Mannosylglycerate

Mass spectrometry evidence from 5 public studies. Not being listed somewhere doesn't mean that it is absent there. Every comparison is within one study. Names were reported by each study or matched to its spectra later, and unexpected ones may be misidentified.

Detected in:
• inflorescence (Arabidopsis thaliana)  1 study
• leaf (Arabidopsis thaliana)  1 study
• root (Arabidopsis thaliana)  1 study
• cultured cells (Bacillus subtilis)  1 study
• feces (Felis catus)  1 study
• fruit (Fragaria x ananassa)  1 study
• leaf (Lactuca sativa)  1 study
• leaf (Ocimum basilicum)  1 study
• cultured cells (Saccharomyces cerevisiae)  1 study
• fruit (Solanum lycopersicum)  1 study

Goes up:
• clindamycin with placebo (days 26-28) vs baseline — feces of healthy adult domestic shorthair cats — 9x (n=8)
• clindamycin with synbiotic (days 26-28) vs baseline — feces of healthy adult domestic shorthair cats — 6.9x (n=8)
• clindamycin with placebo (end of 21-day treatment) vs baseline — feces of healthy adult domestic shorthair research cats — 5.6x (n=4)
• clindamycin with synbiotic (end of 21-day treatment) vs baseline — feces of healthy adult domestic shorthair research cats — 4.1x (n=7)